== USP40 Ubiquitin carboxyl-terminal hydrolase 40 in Homo sapiens ==

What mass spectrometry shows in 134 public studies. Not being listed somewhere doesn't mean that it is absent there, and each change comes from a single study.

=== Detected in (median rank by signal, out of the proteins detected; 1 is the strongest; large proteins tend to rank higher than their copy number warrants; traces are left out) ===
soleus muscle  rank 1500 of 5800 (1 study)
head and neck squamous cell carcinoma tumor  rank 2400 of 9200 (1 study)
mesenchymal stem cells  rank 2100 of 6300 (1 study)
D283 Med cells  rank 2900 of 9600 (1 study)
sperm  rank 2400 of 5000 (4 studies, 2000 to 2800)
pancreas  rank 2500 of 5500 (2 studies, 2500 to 2600)
testis  rank 2900 of 5700 (1 study)
organotypic epidermis  rank 3200 of 6700 (1 study)
cultured adipocytes  rank 3100 of 6000 (1 study)
Panc 10.05 cells  rank 3000 of 5500 (1 study)
ARPE-19 cells  rank 3700 of 8300 (1 study)
exocrine pancreas  rank 3400 of 6700 (1 study)
PNT1A cells  rank 3100 of 5300 (1 study)
HaCaT cells (Homo sapiens with Human alphaherpesvirus 1)  rank 3300 of 5800 (1 study)
LNCaP cells  rank 3700 of 7600 (2 studies, 3500 to 4000)
HEK293T cells  rank 3900 of 8300 (4 studies, 1900 to 5500)
SK-MEL-28 cells  rank 4500 of 11000 (1 study)
BT-474 cells  rank 3900 of 8000 (2 studies, 3500 to 4300)
VCaP cells  rank 3700 of 7100 (1 study)
NCI-H1568 cells  rank 3800 of 7200 (1 study)
THP-1 macrophages  rank 3800 of 7100 (1 study)
THP-1 macrophages (Homo sapiens with Vaccinia virus)  rank 3800 of 7200 (1 study)
prostate cancer cells  rank 4200 of 8400 (2 studies, 1600 to 6700)
NCI-H660 cells  rank 4400 of 9500 (1 study)
MIA PaCa-2 cells  rank 3800 of 6500 (2 studies, 3600 to 4000)
A549 cells (Homo sapiens with Influenza A virus)  rank 4400 of 8600 (3 studies, 3600 to 5100)
cultured breast cell line  rank 4000 of 6900 (1 study)
HT-29 cells  rank 4700 of 9400 (2 studies, 4600 to 4800)
liver  rank 3800 of 6000 (3 studies, 2000 to 4300)
A-498 cells  rank 4200 of 7400 (1 study)
pancreatic islets  rank 4100 of 6900 (1 study)
HMC3 cells  rank 4400 of 8200 (1 study)
MCF7 cells  rank 3800 of 6000 (2 studies, 1800 to 5800)
RKO cells  rank 3800 of 5900 (1 study)
SEM cells  rank 4500 of 8100 (1 study)
kidney tubulointerstitium  rank 4100 of 6800 (1 study)
SKOV3-IP1 cells  rank 4000 of 6300 (1 study)
WM239A cells  rank 4300 of 7200 (1 study)
mammary xenograft tumor (Homo sapiens with Mus musculus)  rank 4600 of 8100 (1 study)
A549 cells  rank 4500 of 7700 (10 studies, middle half 4100 to 4600)
skin tumor  rank 4100 of 6500 (1 study)
synovial membrane  rank 4300 of 7000 (1 study)
A549-ACE2 cells (Homo sapiens with Severe acute respiratory syndrome coronavirus 2)  rank 4100 of 6300 (1 study)
HaCaT cells  rank 4700 of 8400 (3 studies, 3200 to 5000)
HFFF-TERT fibroblasts (Homo sapiens with human cytomegalovirus)  rank 4000 of 5800 (1 study)
H441 cells  rank 4600 of 7700 (2 studies, 4300 to 4900)
HUVEC  rank 4800 of 8500 (3 studies, 4000 to 4900)
cancer cell lines  rank 4500 of 7300 (1 study)
metastatic pancreatic ductal adenocarcinoma tumor  rank 4400 of 7000 (1 study)
A549-ACE2 cells  rank 4200 of 6300 (1 study)
KBM-7 cells  rank 4600 of 7500 (1 study)
lung  rank 5300 of 9800 (2 studies, 4700 to 6000)
kidney tubular epithelial cells  rank 5200 of 9200 (1 study)
MDA-MB-231 cells  rank 5200 of 9300 (5 studies, 480 to 5700)
HFFF2 cells  rank 4400 of 6700 (1 study)
SW1463 cells  rank 5000 of 8600 (1 study)
kidney  rank 4400 of 6400 (1 study)
HFFF-TERT fibroblasts (Homo sapiens with Vaccinia virus)  rank 4700 of 7200 (1 study)
HFFF-TERT fibroblasts  rank 4600 of 7000 (1 study)
U2OS cells  rank 5400 of 9300 (2 studies, 5300 to 5400)
iPSC-derived neural cells  rank 5000 of 8300 (1 study)
skin organoid epidermis  rank 4700 of 7100 (1 study)
iPSC-derived astrocytes (Homo sapiens with JC polyomavirus)  rank 4800 of 7600 (1 study)
colon goblet cells  rank 4600 of 6800 (1 study)
placenta barrier model  rank 4700 of 7000 (1 study)
HEK293 cells  rank 5600 of 10000 (2 studies, 4900 to 6300)
AsPC-1 cells  rank 4600 of 6700 (1 study)
fibroblasts (Homo sapiens with Murine respirovirus)  rank 4800 of 7300 (1 study)
liver endothelial cells  rank 5200 of 8400 (1 study)
A375 cells  rank 5400 of 9000 (1 study)
HepG2 cells  rank 5200 of 8200 (7 studies, 4100 to 5500)
aortic endothelial cells  rank 5300 of 8600 (1 study)
fibroblasts  rank 4900 of 7300 (1 study)
colon organoids  rank 5000 of 7500 (1 study)
cholangiocytes  rank 5000 of 7500 (1 study)
retinal pigment epithelium  rank 4900 of 7100 (1 study)
urothelial cells (Homo sapiens with BK polyomavirus)  rank 5000 of 7500 (1 study)
PSN1 cells  rank 5500 of 8900 (1 study)
urothelial cells  rank 5100 of 7500 (1 study)
blood outgrowth endothelial cells  rank 5300 of 8300 (1 study)
PANC-1 cells  rank 5400 of 8600 (1 study)
cardiac endothelial cells  rank 5400 of 8400 (1 study)
HFFF-TERT fibroblasts (Homo sapiens with Human betaherpesvirus 5)  rank 5200 of 7800 (1 study)
HCT116 cells  rank 5600 of 9000 (3 studies, 4800 to 6400)
Merkel cell carcinoma xenograft tumor (Homo sapiens with Mus musculus)  rank 6200 of 11000 (1 study)
1321N1 cells  rank 6200 of 11000 (1 study)
renal proximal tubular epithelial cells  rank 5200 of 7500 (1 study)
lung endothelial cells  rank 5600 of 8500 (1 study)
pancreatic tumor  rank 5500 of 8200 (2 studies, 5300 to 5800)
HT-1080 cells  rank 5700 of 8900 (1 study)
kidney endothelial cells  rank 5600 of 8500 (1 study)
brain endothelial cells  rank 5600 of 8500 (1 study)
DLD-1 cells  rank 5900 of 9300 (2 studies, 5800 to 6000)
BT-20 cells  rank 5500 of 8100 (1 study)
MAST109 cells  rank 5800 of 8700 (1 study)
NALM-6 cells  rank 5700 of 8100 (1 study)
SH-SY5Y cells  rank 6200 of 9500 (2 studies, 6100 to 6300)
endothelial colony forming cells  rank 5800 of 8300 (1 study)
MDA-MB-468 cells  rank 6600 of 11000 (1 study)
Huh7 cells  rank 6600 of 10000 (2 studies, 6400 to 6900)
PC-3 cells  rank 6200 of 9000 (1 study)
iPSC-derived macrophages  rank 6300 of 9100 (1 study)
colorectal tumor  rank 6800 of 10000 (1 study)

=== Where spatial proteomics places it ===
cytosol  NCI-H1975 cells, NCI-H2009 cells, NCI-H727 cells, HEK293 cells
cytosol, including cytoskeleton  HCC827 cells, MCF7 cells, NCI-H322 cells

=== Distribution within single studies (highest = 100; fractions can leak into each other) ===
HCC1419 cells 100, BT-20 cells 89, HCC38 cells 86, T47D cells 72, down to CAL-51 cells 38
COG-LL-402h cells 100, ALL-PO cells 90, MHH-CALL-2 cells 89, COG-LL-356h cells 83, down to MN-60 cells 21
CAL-33 cells 100, SK-N-AS cells 83, HEK293T cells 54, Jurkat cells 39
Panc 10.05 cells 100, MIA PaCa-2 cells 47, HPAC cells 39, AsPC-1 cells 38, down to PANC-1 cells 5

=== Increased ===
brain organoids derived from human induced pluripotent stem cells; prototypic OROV BeAn infection vs mock: 1.7× (n=3)
colorectal carcinoma tissue vs colorectal adenoma tissue; colorectal cancer vs adenoma: 2.4× (n=30)
embryoid bodies differentiated from human HS980 embryonic stem cells vs human HS980 embryonic stem cells; embryoid body differentiation vs undifferentiated stem cells: 1.6× (n=3)
human HCT116 cells with auxin-inducible degron-tagged UPF1; auxin-induced UPF1 depletion (24 h) vs DMSO: 1.6× (n=4)
human Huh7 hepatoma cells; MERS-CoV infection (24 h) vs mock: 1.3× (n=3)
human hiPSC-derived Ngn2-induced neurons vs human hiPSCs; Ngn2-induced neurons (18 days) vs hiPSCs: 3.3× (n=2)
H9 human embryonic stem cells differentiating into induced neurons by NGN2 induction; day 1 vs day 0 of neuronal differentiation: 1.4× (n=2)
H9 human embryonic stem cells differentiating into induced neurons by NGN2 induction; day 2 vs day 0 of neuronal differentiation: 2.7× (n=2)
H9 human embryonic stem cells differentiating into induced neurons by NGN2 induction; day 4 vs day 0 of neuronal differentiation: 4.6× (n=2)
H9 human embryonic stem cells differentiating into induced neurons by NGN2 induction; day 6 vs day 0 of neuronal differentiation: 4.8× (n=2); this study has 3 more such comparisons
human iPSC-derived cardiomyocytes; day 60 vs day 5 of maturation, cTnC D65A mutant: 4.3× (n=3)
human induced pluripotent stem cells differentiated into keratinocytes in culture; day 17 of differentiation vs day 0: 2.4× (n=5)
human KOLF2.1J iPSCs differentiated into neurons in culture; day 3 of neuronal differentiation vs undifferentiated iPSCs: 2.5× (n=5)
human KOLF2.1J iPSCs differentiated into neurons in culture; day 7 of neuronal differentiation vs undifferentiated iPSCs: 1.7× (n=5)
human Ff-I01 iPSCs differentiated into hepatocyte-like cells in 2D culture; day 21 of differentiation vs day 0 iPSCs: 2.1× (n=3)
human LNCaP prostate cancer cells vs human RWPE-1 benign prostate epithelial cells; LNCaP prostate cancer cells vs benign RWPE-1 cells, both in MEM: 2.1× (n=3)
human PC3 prostate cancer cells vs human RWPE-1 benign prostate epithelial cells; PC3 prostate cancer cells vs benign RWPE-1 cells, both in MEM: 3.1× (n=3)
human ReNcell neural stem cells differentiated into neurons; day 3 vs day 0 of neuronal induction, 2D culture: 1.6× (n=2)
human ReNcell neural stem cells differentiated into neurons; day 8 vs day 0 of neuronal induction, 2D culture: 1.6× (n=2)

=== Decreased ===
day-12 induced neurons derived from human H9 embryonic stem cells; FAM134A/B/C, TEX264 and CCPG1 quintuple knockout vs wild type: 1.3× (n=3)
day-12 induced neurons derived from human H9 embryonic stem cells; ATG12 knockout vs wild type: 1.3× (n=3)
human induced pluripotent stem cells 201B7 vs human dermal fibroblasts HDF1388 in culture; iPSC 201B7 vs parental dermal fibroblasts: 3.3× (n=3)
human KOLF2.1J iPSCs differentiated into neurons in culture; day 21 of neuronal differentiation vs undifferentiated iPSCs: 1.8× (n=5)
human PANC-1 pancreatic cancer cells; RMC-7977 (168 h) vs DMSO: 1.6× (n=3)
human PaTu-8902 pancreatic cancer cells; 5 uM brequinar (24 h) vs DMSO: 1.4× (n=3)
primary human retinal endothelial cells; miR-143 mimic vs scrambled control miRNA: 2.1× (n=4)
human SKOV3-IP1 ovarian cancer cells; 500 nM decitabine vs untreated: 1.9× (n=3)

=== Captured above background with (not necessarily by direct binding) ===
anti-HA pull-downs of lysate from human BT549 breast cancer cells; HA-Ub-PA probe pull-down vs no-probe control: quantified only in HA-Ub-PA probe (n=2)
anti-HA pull-downs of lysate from human BT549 breast cancer cells; HA-Ub-VME probe pull-down vs no-probe control: quantified only in HA-Ub-VME probe (n=2)

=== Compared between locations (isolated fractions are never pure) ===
Homo sapiens CD4+ T cells; nucleus vs cytosol, resting cells: 2.5× lower (n=3)
Homo sapiens CD4+ T cells; membrane/organelle fraction vs cytosol, resting cells: 2.6× lower (n=3)

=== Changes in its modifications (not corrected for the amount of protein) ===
S1199 phosphorylation (Q9NVE5): human HaCaT cells; 10% serum (10 min) vs untreated: 1.9× higher (n=4)